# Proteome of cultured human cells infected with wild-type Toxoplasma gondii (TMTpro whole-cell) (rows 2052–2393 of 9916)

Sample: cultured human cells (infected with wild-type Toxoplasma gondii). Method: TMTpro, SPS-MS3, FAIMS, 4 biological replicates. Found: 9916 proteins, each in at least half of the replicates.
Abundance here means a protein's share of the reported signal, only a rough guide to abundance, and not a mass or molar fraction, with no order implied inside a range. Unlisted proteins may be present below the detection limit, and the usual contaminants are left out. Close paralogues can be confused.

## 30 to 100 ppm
- Alanine--tRNA ligase, mitochondrial (AARS2) from Homo sapiens
- Complex I assembly factor ACAD9, mitochondrial (ACAD9) from Homo sapiens
- Long-chain-fatty-acid--CoA ligase 4 (ACSL4) from Homo sapiens
- Actin, alpha cardiac muscle 1 (ACTC1/ACTA1) from Homo sapiens
- Actin-related protein 2 (ACTR2) from Homo sapiens
- Adenylosuccinate synthetase isozyme 2 (ADSS2) from Homo sapiens
- GTP:AMP phosphotransferase AK3, mitochondrial (AK3) from Homo sapiens
- Aldo-keto reductase family 1 member A1 (AKR1A1) from Homo sapiens
- AP-2 complex subunit mu (AP2M1) from Homo sapiens
- Apoptosis inhibitor 5 (API5) from Homo sapiens
- Armadillo repeat-containing X-linked protein 2 (ARMCX2) from Homo sapiens
- Outer mitochondrial transmembrane helix translocase (ATAD1) from Homo sapiens
- ATP synthase F(0) complex subunit g, mitochondrial (ATP5MG) from Homo sapiens
- V-type proton ATPase subunit D (ATP6V1D) from Homo sapiens
- BAG family molecular chaperone regulator 2 (BAG2) from Homo sapiens
- Brain acid soluble protein 1 (BASP1) from Homo sapiens
- Golgi-resident adenosine 3',5'-bisphosphate 3'-phosphatase (BPNT2) from Homo sapiens
- Bystin (BYSL) from Homo sapiens
- Catalase (CAT) from Homo sapiens
- Coiled-coil domain-containing protein 124 (CCDC124) from Homo sapiens
- CD59 glycoprotein (CD59) from Homo sapiens
- Cadherin-2 (CDH2) from Homo sapiens
- Centromere protein V (CENPV) from Homo sapiens
- Cyclic GMP-AMP synthase (CGAS) from Homo sapiens
- Chromodomain-helicase-DNA-binding protein 7 (CHD7) from Homo sapiens
- CAP-Gly domain-containing linker protein 1 (CLIP1) from Homo sapiens
- CCR4-NOT transcription complex subunit 1 (CNOT1) from Homo sapiens
- Cytochrome c oxidase assembly factor 4 homolog, mitochondrial (COA4) from Homo sapiens
- Collagen alpha-1(XII) chain (COL12A1) from Homo sapiens
- Collagen alpha-1(III) chain (COL3A1) from Homo sapiens
- Collagen alpha-1(V) chain (COL5A1) from Homo sapiens
- Cytochrome c oxidase subunit 5A, mitochondrial (COX5A) from Homo sapiens
- Cleavage and polyadenylation specificity factor subunit 7 (CPSF7) from Homo sapiens
- Exportin-2 (CSE1L) from Homo sapiens
- Cleavage stimulation factor subunit 3 (CSTF3) from Homo sapiens
- C-terminal-binding protein 1 (CTBP1) from Homo sapiens
- Cytochrome c (CYCS) from Homo sapiens
- Disabled homolog 2 (DAB2) from Homo sapiens
- Dynactin subunit 1 (DCTN1) from Homo sapiens
- Dynactin subunit 2 (DCTN2) from Homo sapiens
- Probable ATP-dependent RNA helicase DDX10 (DDX10) from Homo sapiens
- ATP-dependent RNA helicase DDX51 (DDX51) from Homo sapiens
- Probable ATP-dependent RNA helicase DDX52 (DDX52) from Homo sapiens
- Peroxisomal 2,4-dienoyl-CoA reductase [(3E)-enoyl-CoA-producing] (DECR2) from Homo sapiens
- DnaJ homolog subfamily A member 2 (DNAJA2) from Homo sapiens
- DnaJ homolog subfamily A member 3, mitochondrial (DNAJA3) from Homo sapiens
- DnaJ homolog subfamily C member 15 (DNAJC15) from Homo sapiens
- DnaJ homolog subfamily C member 3 (DNAJC3) from Homo sapiens
- DnaJ homolog subfamily C member 7 (DNAJC7) from Homo sapiens
- DnaJ homolog subfamily C member 9 (DNAJC9) from Homo sapiens
- Deoxynucleotidyltransferase terminal-interacting protein 1 (DNTTIP1) from Homo sapiens
- Endothelin-converting enzyme 1 (ECE1) from Homo sapiens
- Early endosome antigen 1 (EEA1) from Homo sapiens
- EF-hand domain-containing protein D2 (EFHD2) from Homo sapiens
- Histone-lysine N-methyltransferase EHMT2 (EHMT2) from Homo sapiens
- Eukaryotic translation initiation factor 1A, X-chromosomal (EIF1AX/EIF1AY) from Homo sapiens
- Eukaryotic translation initiation factor 3 subunit I (EIF3I) from Homo sapiens
- Eukaryotic translation initiation factor 5B (EIF5B) from Homo sapiens
- Zinc phosphodiesterase ELAC protein 2 (ELAC2) from Homo sapiens
- Exosome complex component RRP42 (EXOSC7) from Homo sapiens
- Exosome complex component RRP45 (EXOSC9) from Homo sapiens
- NADPH:adrenodoxin oxidoreductase, mitochondrial (FDXR) from Homo sapiens
- Peptidyl-prolyl cis-trans isomerase FKBP8 (FKBP8) from Homo sapiens
- Peptidyl-prolyl cis-trans isomerase FKBP9 (FKBP9) from Homo sapiens
- Trifunctional purine biosynthetic protein adenosine-3 (GART) from Homo sapiens
- Transcriptional repressor p66-beta (GATAD2B) from Homo sapiens
- GMP synthase [glutamine-hydrolyzing] (GMPS) from Homo sapiens
- Golgin subfamily A member 3 (GOLGA3) from Homo sapiens
- G patch domain-containing protein 4 (GPATCH4) from Homo sapiens
- Glucose-6-phosphate isomerase (GPI) from Homo sapiens
- Eukaryotic peptide chain release factor GTP-binding subunit ERF3A (GSPT1) from Homo sapiens
- Glutathione S-transferase kappa 1 (GSTK1) from Homo sapiens
- High mobility group protein HMG-I/HMG-Y (HMGA1) from Homo sapiens
- High mobility group protein B1 (HMGB1/HMGB1P1) from Homo sapiens
- High mobility group protein B2 (HMGB2) from Homo sapiens
- Heme oxygenase 2 (HMOX2) from Homo sapiens
- Heterogeneous nuclear ribonucleoprotein H2 (HNRNPH2) from Homo sapiens
- Heat shock 70 kDa protein 4L (HSPA4L) from Homo sapiens
- Isocitrate dehydrogenase [NADP] cytoplasmic (IDH1) from Homo sapiens
- Insulin-like growth factor 2 mRNA-binding protein 3 (IGF2BP3) from Homo sapiens
- Insulin-like growth factor-binding protein 7 (IGFBP7) from Homo sapiens
- Iron-sulfur cluster assembly 1 homolog, mitochondrial (ISCA1) from Homo sapiens
- E3 ubiquitin-protein ligase Itchy homolog (ITCH) from Homo sapiens
- Inositol 1,4,5-trisphosphate-gated calcium channel ITPR3 (ITPR3) from Homo sapiens
- Junctophilin-1 (JPH1) from Homo sapiens
- Lysine--tRNA ligase (KARS1) from Homo sapiens
- Kinesin-like protein KIF14 (KIF14) from Homo sapiens
- Kinesin-like protein KIFC1 (KIFC1) from Homo sapiens
- Kinesin light chain 2 (KLC2) from Homo sapiens
- La-related protein 7 (LARP7) from Homo sapiens
- Galectin-3 (LGALS3) from Homo sapiens
- DNA ligase 3 (LIG3) from Homo sapiens
- Leucine zipper protein 1 (LUZP1) from Homo sapiens
- Microtubule-actin cross-linking factor 1, isoforms 1/2/3/4/5 (MACF1) from Homo sapiens
- Protein mago nashi homolog 2 (MAGOHB) from Homo sapiens
- Methionine--tRNA ligase, cytoplasmic (MARS1) from Homo sapiens
- S-adenosylmethionine synthase isoform type-2 (MAT2A) from Homo sapiens
- Malonyl-CoA-acyl carrier protein transacylase, mitochondrial (MCAT) from Homo sapiens
- Enoyl-[acyl-carrier-protein] reductase, mitochondrial (MECR) from Homo sapiens
- 7SK snRNA methylphosphate capping enzyme (MEPCE) from Homo sapiens
- MAX gene-associated protein (MGA) from Homo sapiens
- Mannosyl-oligosaccharide glucosidase (MOGS) from Homo sapiens
- Myosin phosphatase Rho-interacting protein (MPRIP) from Homo sapiens
- Large ribosomal subunit protein uL1m (MRPL1) from Homo sapiens
- Large ribosomal subunit protein uL22m (MRPL22) from Homo sapiens
- Large ribosomal subunit protein uL23m (MRPL23) from Homo sapiens
- Small ribosomal subunit protein uS15m (MRPS15) from Homo sapiens
- Small ribosomal subunit protein mS25 (MRPS25) from Homo sapiens
- Small ribosomal subunit protein mS35 (MRPS35) from Homo sapiens
- Small ribosomal subunit protein uS5m (MRPS5) from Homo sapiens
- DNA mismatch repair protein Msh2 (MSH2) from Homo sapiens
- Myeloid-derived growth factor (MYDGF) from Homo sapiens
- Myosin regulatory light chain 12B (MYL12B/MYL12A) from Homo sapiens
- Unconventional myosin-Ib (MYO1B) from Homo sapiens
- Unconventional myosin-Ic (MYO1C) from Homo sapiens
- Nucleosome assembly protein 1-like 1 (NAP1L1) from Homo sapiens
- Nuclear cap-binding protein subunit 3 (NCBP3) from Homo sapiens
- NADH dehydrogenase [ubiquinone] 1 alpha subcomplex subunit 5 (NDUFA5) from Homo sapiens
- NADH dehydrogenase [ubiquinone] 1 alpha subcomplex subunit 8 (NDUFA8) from Homo sapiens
- NADH dehydrogenase [ubiquinone] 1 alpha subcomplex assembly factor 2 (NDUFAF2) from Homo sapiens
- NADH dehydrogenase [ubiquinone] 1 beta subcomplex subunit 11, mitochondrial (NDUFB11) from Homo sapiens
- NADH dehydrogenase [ubiquinone] iron-sulfur protein 4, mitochondrial (NDUFS4) from Homo sapiens
- Neuronal growth regulator 1 (NEGR1) from Homo sapiens
- Neudesin (NENF) from Homo sapiens
- H/ACA ribonucleoprotein complex subunit 2 (NHP2) from Homo sapiens
- Actin remodeling regulator NHS (NHS) from Homo sapiens
- Nipped-B-like protein (NIPBL) from Homo sapiens
- Nucleolar complex protein 2 homolog (NOC2L) from Homo sapiens
- Nucleolar complex protein 3 homolog (NOC3L) from Homo sapiens
- Nuclear pore complex protein Nup107 (NUP107) from Homo sapiens
- Nuclear pore glycoprotein p62 (NUP62) from Homo sapiens
- Nuclear pore complex protein Nup88 (NUP88) from Homo sapiens
- Optineurin (OPTN) from Homo sapiens
- Polyadenylate-binding protein 2 (PABPN1) from Homo sapiens
- Poly(A)-specific ribonuclease PARN (PARN) from Homo sapiens
- Pericentriolar material 1 protein (PCM1) from Homo sapiens
- PDZ and LIM domain protein 7 (PDLIM7) from Homo sapiens
- Phosphatidylethanolamine-binding protein 1 (PEBP1) from Homo sapiens
- Proline-, glutamic acid- and leucine-rich protein 1 (PELP1) from Homo sapiens
- Prefoldin subunit 6 (PFDN6) from Homo sapiens
- ATP-dependent 6-phosphofructokinase, muscle type (PFKM) from Homo sapiens
- Membrane-associated progesterone receptor component 2 (PGRMC2) from Homo sapiens
- PHD finger protein 6 (PHF6) from Homo sapiens
- 1-phosphatidylinositol 4,5-bisphosphate phosphodiesterase beta-4 (PLCB4) from Homo sapiens
- Multifunctional procollagen lysine hydroxylase and glycosyltransferase LH3 (PLOD3) from Homo sapiens
- Pleiotropic regulator 1 (PLRG1) from Homo sapiens
- DNA polymerase epsilon subunit 3 (POLE3) from Homo sapiens
- Inorganic pyrophosphatase (PPA1) from Homo sapiens
- Serine/threonine-protein phosphatase PP1-alpha catalytic subunit (PPP1CA) from Homo sapiens
- Polyglutamine-binding protein 1 (PQBP1) from Homo sapiens
- cAMP-dependent protein kinase type II-alpha regulatory subunit (PRKAR2A) from Homo sapiens
- Protein PRRC2A (PRRC2A) from Homo sapiens
- Proteasome subunit alpha type-5 (PSMA5) from Homo sapiens
- Proteasome subunit beta type-1 (PSMB1) from Homo sapiens
- 26S proteasome non-ATPase regulatory subunit 9 (PSMD9) from Homo sapiens
- Proteasome activator complex subunit 1 (PSME1) from Homo sapiens
- Prostaglandin G/H synthase 2 (PTGS2) from Homo sapiens
- Receptor-type tyrosine-protein phosphatase F (PTPRF) from Homo sapiens
- Glutamine--tRNA ligase (QARS1) from Homo sapiens
- KH domain-containing RNA-binding protein QKI (QKI) from Homo sapiens
- Ribonucleoprotein PTB-binding 1 (RAVER1) from Homo sapiens
- RNA-binding protein 34 (RBM34) from Homo sapiens
- REST corepressor 1 (RCOR1) from Homo sapiens
- Receptor expression-enhancing protein 5 (REEP5) from Homo sapiens
- Mitochondrial Rho GTPase 2 (RHOT2) from Homo sapiens
- Regulator of microtubule dynamics protein 1 (RMDN1) from Homo sapiens
- E3 ubiquitin-protein ligase RNF169 (RNF169) from Homo sapiens
- mRNA cap guanine-N(7) methyltransferase (RNMT) from Homo sapiens
- Small ribosomal subunit protein uS12 (RPS23) from Homo sapiens
- RRP15-like protein (RRP15) from Homo sapiens
- Protein S100-A6 (S100A6) from Homo sapiens
- Translocation protein SEC63 homolog (SEC63) from Homo sapiens
- Septin-2 (SEPTIN2) from Homo sapiens
- Septin-7 (SEPTIN7) from Homo sapiens
- Histone-lysine N-methyltransferase SETD2 (SETD2) from Homo sapiens
- Tricarboxylate transport protein, mitochondrial (SLC25A1) from Homo sapiens
- SWI/SNF-related matrix-associated actin-dependent regulator of chromatin subfamily D member 1 (SMARCD1) from Homo sapiens
- U1 small nuclear ribonucleoprotein C (SNRPC) from Homo sapiens
- Lupus La protein (SSB) from Homo sapiens
- Stromal interaction molecule 1 (STIM1) from Homo sapiens
- Stomatin (STOM) from Homo sapiens
- Serine-threonine kinase receptor-associated protein (STRAP) from Homo sapiens
- Spermatid perinuclear RNA-binding protein (STRBP) from Homo sapiens
- Small ubiquitin-related modifier 2 (SUMO2/SUMO3/SUMO4) from Homo sapiens
- Synemin (SYNM) from Homo sapiens
- Transaldolase (TALDO1) from Homo sapiens
- Threonine--tRNA ligase, mitochondrial (TARS2) from Homo sapiens
- Tubulin-specific chaperone A (TBCA) from Homo sapiens
- Transducin beta-like protein 3 (TBL3) from Homo sapiens
- Dimethyladenosine transferase 1, mitochondrial (TFB1M) from Homo sapiens
- WD domain, G-beta repeat-containing protein (TGGT1_201710) from Toxoplasma gondii
- Diacylglycerol kinase (TGGT1_202460) from Toxoplasma gondii
- DEAD/DEAH box helicase domain-containing protein (TGGT1_203220) from Toxoplasma gondii
- DnaJ domain-containing protein (TGGT1_203380) from Toxoplasma gondii
- CRAL/TRIO domain-containing protein (TGGT1_203390) from Toxoplasma gondii
- Calcium-dependent protein kinase 1 (TGGT1_206590) from Toxoplasma gondii
- Putative microneme protein (TGGT1_208740) from Toxoplasma gondii
- cAMP-dependent protein kinase (TGGT1_209985) from Toxoplasma gondii
- Putative alternative splicing type 3 and (TGGT1_210980) from Toxoplasma gondii
- RNA recognition motif-containing protein (TGGT1_211020) from Toxoplasma gondii
- Protein transport protein Sec61 subunit beta (TGGT1_211040) from Toxoplasma gondii
- Translation initiation factor sui1 protein (TGGT1_211410) from Toxoplasma gondii
- Sjogren's syndrome/scleroderma autoantigen 1 (Autoantigen p27) protein (TGGT1_212260) from Toxoplasma gondii
- Uncharacterized protein (TGGT1_213050) from Toxoplasma gondii
- Sm protein F (TGGT1_213410) from Toxoplasma gondii
- Peptidase M20D, amidohydrolase (TGGT1_213520) from Toxoplasma gondii
- Formation of crista junctions protein 1 (TGGT1_213670) from Toxoplasma gondii
- Putative Superkiller viralicidic activity 2 family 2 (TGGT1_213770) from Toxoplasma gondii
- CHCH domain-containing protein (TGGT1_213940) from Toxoplasma gondii
- WD domain, G-beta repeat-containing protein (TGGT1_214200) from Toxoplasma gondii
- Uncharacterized protein (TGGT1_214600) from Toxoplasma gondii
- Uncharacterized protein (TGGT1_214880) from Toxoplasma gondii
- choline-phosphate cytidylyltransferase (TGGT1_216930) from Toxoplasma gondii
- non-specific serine/threonine protein kinase (TGGT1_217600) from Toxoplasma gondii
- Ankyrin repeat-containing protein (TGGT1_219210) from Toxoplasma gondii
- DIX domain-containing protein (TGGT1_220090) from Toxoplasma gondii
- E3 UFM1-protein ligase 1-like N-terminal domain-containing protein (TGGT1_222360) from Toxoplasma gondii
- HECT-domain (Ubiquitin-transferase) domain-containing protein (TGGT1_222430) from Toxoplasma gondii
- AP2 domain transcription factor AP2X-4 (TGGT1_224050) from Toxoplasma gondii
- Splicing factor 3B subunit 4 (TGGT1_224580) from Toxoplasma gondii
- Transmembrane protein (TGGT1_225150) from Toxoplasma gondii
- AGC kinase (TGGT1_226030) from Toxoplasma gondii
- Transmembrane protein (TGGT1_226380) from Toxoplasma gondii
- TBC domain containing protein (TGGT1_226550) from Toxoplasma gondii
- Uncharacterized protein (TGGT1_226660) from Toxoplasma gondii
- SAG-related sequence SRS67 (TGGT1_226860) from Toxoplasma gondii
- Uncharacterized protein (TGGT1_226980) from Toxoplasma gondii
- Mediator of RNA polymerase II transcription subunit 14 (TGGT1_229310) from Toxoplasma gondii
- Tetratricopeptide repeat-containing protein (TGGT1_229490) from Toxoplasma gondii
- Fms-interacting protein (TGGT1_229750) from Toxoplasma gondii
- Transmembrane protein (TGGT1_229920) from Toxoplasma gondii
- Uncharacterized protein (TGGT1_230580) from Toxoplasma gondii
- Putative splicing factor 3b, subunit 3 (TGGT1_230960) from Toxoplasma gondii
- Structural maintenance of chromosomes protein (TGGT1_231170) from Toxoplasma gondii
- ATPase ASNA1 homolog (TGGT1_231190) from Toxoplasma gondii
- Sarcalumenin/eps15 family protein (TGGT1_231210) from Toxoplasma gondii
- SGS domain-containing protein (TGGT1_231590) from Toxoplasma gondii
- HEAT repeat-containing protein (TGGT1_231600) from Toxoplasma gondii
- ATP synthase subunit gamma, mitochondrial (TGGT1_231910) from Toxoplasma gondii
- Uncharacterized protein (TGGT1_232080) from Toxoplasma gondii
- Sec7 domain-containing protein (TGGT1_232190) from Toxoplasma gondii
- SAG-related sequence SRS29A (TGGT1_233450) from Toxoplasma gondii
- Uncharacterized protein (TGGT1_234230) from Toxoplasma gondii
- Splicing factor U2AF subunit (TGGT1_234520) from Toxoplasma gondii
- SANT domain-containing protein (TGGT1_237520) from Toxoplasma gondii
- Casein kinase I (TGGT1_240640) from Toxoplasma gondii
- K Homology domain-containing protein (TGGT1_241170) from Toxoplasma gondii
- DUF51 family protein (TGGT1_242000) from Toxoplasma gondii
- Putative XRN 5'-3' exonuclease (TGGT1_242830) from Toxoplasma gondii
- Putative Hit family protein involved in cell-cycle regulation (TGGT1_243580) from Toxoplasma gondii
- Uncharacterized protein (TGGT1_245560) from Toxoplasma gondii
- Tetratricopeptide repeat-containing protein (TGGT1_247000) from Toxoplasma gondii
- Transmembrane protein (TGGT1_247440) from Toxoplasma gondii
- RSC6/BAF60A-like with A SWIB domain, related protein (TGGT1_248120) from Toxoplasma gondii
- Methionine aminopeptidase (TGGT1_248850) from Toxoplasma gondii
- Prenylcysteine lyase domain-containing protein (TGGT1_248990) from Toxoplasma gondii
- Calmodulin (TGGT1_249240) from Toxoplasma gondii
- Tetratricopeptide repeat-containing protein (TGGT1_249480) from Toxoplasma gondii
- Cyclic phosphodiesterase-like protein (TGGT1_249780) from Toxoplasma gondii
- Pentatricopeptide repeat domain-containing protein (TGGT1_252210) from Toxoplasma gondii
- Mediator complex subunit MED11 (TGGT1_254520) from Toxoplasma gondii
- Mitochondrial import inner membrane translocase subunit (TGGT1_254610) from Toxoplasma gondii
- Doublecortin domain-containing protein (TGGT1_256030) from Toxoplasma gondii
- Translation initiation factor sui1 protein (TGGT1_257060) from Toxoplasma gondii
- mannose-1-phosphate guanylyltransferase (TGGT1_257960) from Toxoplasma gondii
- Actin like protein ALP2a (TGGT1_258050) from Toxoplasma gondii
- Photosensitized INA-labeled protein PHIL1 (TGGT1_258410) from Toxoplasma gondii
- Lectin family protein (TGGT1_258950) from Toxoplasma gondii
- Nucleoporin autopeptidase (TGGT1_259640) from Toxoplasma gondii
- Histone H3 (TGGT1_261240) from Toxoplasma gondii
- RING-type E3 ubiquitin transferase (TGGT1_261450) from Toxoplasma gondii
- Putative nucleolar GTP-binding protein 1 (TGGT1_261520) from Toxoplasma gondii
- Uncharacterized protein (TGGT1_261740) from Toxoplasma gondii
- Uncharacterized protein (TGGT1_264770) from Toxoplasma gondii
- Pre-mRNA-processing factor 17 (TGGT1_265410) from Toxoplasma gondii
- At4g15545-like C-terminal domain-containing protein (TGGT1_265420) from Toxoplasma gondii
- Pantoate--beta-alanine ligase (TGGT1_265870A) from Toxoplasma gondii
- Uncharacterized protein (TGGT1_266080) from Toxoplasma gondii
- isocitrate dehydrogenase (NADP(+)) (TGGT1_266760) from Toxoplasma gondii
- Coatomer subunit beta (TGGT1_266990) from Toxoplasma gondii
- Hydrolase, alpha/beta fold family protein (TGGT1_267050) from Toxoplasma gondii
- Stripes inner membrane complex protein (TGGT1_267500) from Toxoplasma gondii
- Leucine-rich repeat protein LRR1 (TGGT1_267550) from Toxoplasma gondii
- Erythrocyte membrane pfemp3, related protein (TGGT1_268580) from Toxoplasma gondii
- Tetratricopeptide repeat-containing protein (TGGT1_268870) from Toxoplasma gondii
- Uncharacterized protein (TGGT1_269290) from Toxoplasma gondii
- glutamate-5-semialdehyde dehydrogenase (TGGT1_270550) from Toxoplasma gondii
- RNA recognition motif-containing protein (TGGT1_270640) from Toxoplasma gondii
- lipoate--protein ligase (TGGT1_271820) from Toxoplasma gondii
- SAG-related sequence SRS30A (TGGT1_273130) from Toxoplasma gondii
- U1-type domain-containing protein (TGGT1_275310) from Toxoplasma gondii
- Trypsin domain-containing protein (TGGT1_277850) from Toxoplasma gondii
- P-type sodium-transporting ATPase4 (TGGT1_278660) from Toxoplasma gondii
- peptidylprolyl isomerase (TGGT1_285850) from Toxoplasma gondii
- RNA methyltransferase (TGGT1_285950) from Toxoplasma gondii
- phosphoglucomutase (alpha-D-glucose-1,6-bisphosphate-dependent) (TGGT1_285980A) from Toxoplasma gondii
- Putative translation initiation factor SUI1 (TGGT1_286090) from Toxoplasma gondii
- Uncharacterized protein (TGGT1_287180) from Toxoplasma gondii
- Uncharacterized protein (TGGT1_288040) from Toxoplasma gondii
- NF-kappa-B-activating protein C-terminal domain-containing protein (TGGT1_288350) from Toxoplasma gondii
- Uncharacterized protein (TGGT1_292950) from Toxoplasma gondii
- Threonylcarbamoyl-AMP synthase (TGGT1_294010) from Toxoplasma gondii
- RNA recognition motif-containing protein (TGGT1_294710) from Toxoplasma gondii
- Sec16 Sec23-binding domain-containing protein (TGGT1_294730) from Toxoplasma gondii
- Rhoptry protein ROP4 (TGGT1_295125) from Toxoplasma gondii
- Inner membrane complex protein 18 (TGGT1_295360) from Toxoplasma gondii
- Rhoptry neck protein RON6 (TGGT1_297960B) from Toxoplasma gondii
- Ribosome biogenesis protein BOP1 homolog (TGGT1_301390) from Toxoplasma gondii
- Nucleolar GTP-binding protein 2 (TGGT1_305750) from Toxoplasma gondii
- Uncharacterized protein (TGGT1_306190) from Toxoplasma gondii
- Glycerol-3-phosphate dehydrogenase [NAD(+)] (TGGT1_307570) from Toxoplasma gondii
- Transmembrane protein (TGGT1_308970) from Toxoplasma gondii
- Small nuclear ribonucleoprotein Sm D3 (TGGT1_309740) from Toxoplasma gondii
- WD domain, G-beta repeat-containing protein (TGGT1_310310) from Toxoplasma gondii
- protein-serine/threonine phosphatase (TGGT1_310760) from Toxoplasma gondii
- Putative M phase phosphoprotein MPP10 (TGGT1_311410) from Toxoplasma gondii
- Apical cap protein 1 (TGGT1_311480) from Toxoplasma gondii
- AP-1 complex subunit gamma (TGGT1_313670) from Toxoplasma gondii
- Branchpoint-bridging protein (TGGT1_314860) from Toxoplasma gondii
- FF domain protein (TGGT1_316180) from Toxoplasma gondii
- Uncharacterized protein (TGGT1_316250) from Toxoplasma gondii
- Gamma-soluble NSF attachment protein (TGGT1_320690) from Toxoplasma gondii
- Transmembrane protein (TGGT1_320740) from Toxoplasma gondii
- CS domain-containing protein (TGGT1_321520) from Toxoplasma gondii
- cAMP-dependent protein kinase (TGGT1_356400) from Toxoplasma gondii
- Protein THEM6 (THEM6) from Homo sapiens
- 182 kDa tankyrase-1-binding protein (TNKS1BP1) from Homo sapiens
- Mitochondrial import receptor subunit TOM5 homolog (TOMM5) from Homo sapiens
- Mitochondrial import receptor subunit TOM6 homolog (TOMM6) from Homo sapiens
- Transcription intermediary factor 1-alpha (TRIM24) from Homo sapiens
- E3 ubiquitin-protein ligase TRIM33 (TRIM33) from Homo sapiens
- E3 ubiquitin-protein ligase TRIP12 (TRIP12) from Homo sapiens
- CCA tRNA nucleotidyltransferase 1, mitochondrial (TRNT1) from Homo sapiens
- Ubiquitin-conjugating enzyme E2 L3 (UBE2L3) from Homo sapiens
- Ubiquitin carboxyl-terminal hydrolase 7 (USP7) from Homo sapiens
- U3 small nucleolar RNA-associated protein 18 homolog (UTP18) from Homo sapiens
- Something about silencing protein 10 (UTP3) from Homo sapiens
- WD repeat and HMG-box DNA-binding protein 1 (WDHD1) from Homo sapiens
- Pre-mRNA-splicing regulator WTAP (WTAP) from Homo sapiens
- Exportin-1 (XPO1) from Homo sapiens
- Zinc finger CCCH domain-containing protein 15 (ZC3H15) from Homo sapiens
- Zinc finger protein 280C (ZNF280C) from Homo sapiens